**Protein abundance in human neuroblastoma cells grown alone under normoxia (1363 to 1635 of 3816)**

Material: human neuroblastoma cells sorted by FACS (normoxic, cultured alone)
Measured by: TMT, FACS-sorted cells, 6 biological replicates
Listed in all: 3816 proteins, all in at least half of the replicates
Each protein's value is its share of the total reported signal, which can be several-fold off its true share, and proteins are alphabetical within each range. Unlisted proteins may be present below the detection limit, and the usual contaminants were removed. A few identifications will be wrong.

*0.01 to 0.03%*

AARSD1
AATF
ABCF3
ACBD3
ACSL1
AGPS
AKAP8
AKR1C1/AKR1C2
ANAPC7
ANKRD17
AP1G1
APP
ARHGAP1
ARL3
ARPC4
ATAD1
ATOX1
ATP2C1
ATP5IF1
ATP5MG
ATP5MK
ATP5PB
B2M
B3GAT3
BAG2
BAG3
BAZ1A
BRIX1
BROX
CAMK2D
CAPN2
CBR3
CCDC25
CD47
CD9
CDC73
CDK4
CHAMP1
CHCHD2/CHCHD2P9
CHERP
CISD2
CKS2
CNOT1
CNPY2
COPS6
COX7A2
CRKL
CROCC
CRYZ
CSNK1A1
CSTF3
CTNNBL1
CUL2
CZIB
DBR1
DDAH1
DDX50
DDX54
DDX56
DHRS7
DHX30
DIP2B
DNMT3A
DPH5
DYNC1LI2
DYNLL2
DYNLRB1
EDF1
EEF1E1
EIF1/EIF1B
EIF3K
EMC1
ENOPH1
ESF1
FABP5
FAF1
FAM50A
FAM98B
FIS1
FKBP8
GGH
GNA13
GNG2
GNL2
GORASP2
GPKOW
GPX4
GPX7
GYG1
H2AC21
HACD3
HDGFL2
HLTF
HMBS
HNRNPH2
HPDL
HSPA6/HSPA7
IK
ISY1
IVD
IWS1
KDM3B
KIF5C
KNTC1
KPNA4
KPNA6
KRR1
LAMTOR1
LARP7
LCLAT1
LDHA
LIMA1
LMAN1
LRPAP1
LSM6
LYAR
MAB21L2
MAP4K4
MICOS13
MOB1A/MOB1B
MORC2
MPHOSPH10
MRPL1
MRPL24
MTCL3
MYG1
NCAPH
NCBP2
NCOA5
NEDD8
NELFE
NIFK
NIT2
NOC3L
NOL10
NOMO2/NOMO1/NOMO3
NOP14
NUP214
NUP43
NUP62
OGT
PAF1
PCYOX1L
PDAP1
PDHB
PFDN4
PGM2
PHPT1
PICALM
PIN1
PMPCB
POFUT1
POLA1
POLE3
POR
PPAN
PPIE
PPIF
PPP1CB
PPP1R8
PPP1R9B
PPP2R5D
PPP4R2
PPP6R3
PQBP1
PRKACB
PRKAR1A
PRKAR2B
PRKCA
PRKRA
PRMT3
PSMD5
PTRHD1
PUM1
QARS1
RAB18
RALGAPA1
RBBP5
RBM12B
RBM17
RBM19
RBX1
RCL1
RCOR1
REEP5
RPL37
RRP15
RRS1
RTN1
SCAF4
SCFD1
SDCBP
SEC23B
SEC61B
SEC62
SEPHS1
SEPTIN6
SERPINB6
SF3B6
SFXN3
SH3PXD2B
SLC25A11
SMARCD1
SMU1
SNRPE
SNRPF
SNX2
SRPK1
SRSF11
STAM
STAU1
SUCLA2
SUGP2
SUN2
SUPT6H
SYAP1
TBCD
TBRG4
TCOF1
TFB2M
THOC3
THUMPD1
THY1
TIMM10
TIMM13
TM9SF2
TM9SF4
TMED2
TMEM109
TMEM126A
TOMM34
TRIM25
TTC1
TXNDC12
TXNDC9
UBA5
UBA6
UBE2D3/UBE2D2
UBE2T
UBQLN1
UBXN7
UCK2
UHRF1
UQCRQ
USP10
UTP15
UTP25
UTP4
VTA1
WDHD1
WDR46
WIZ
WTAP
YTHDF2
ZC2HC1A
ZC3H11A
ZNF207
ZNF830
ZPR1
ZW10

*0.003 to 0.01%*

ATG3
BDH2
CCDC86
COPS5
DBNL
DCTPP1
DDX47
GLYR1
PPP1R10
RAB13
RAB3GAP2
RBFOX2/RBFOX1
RBM34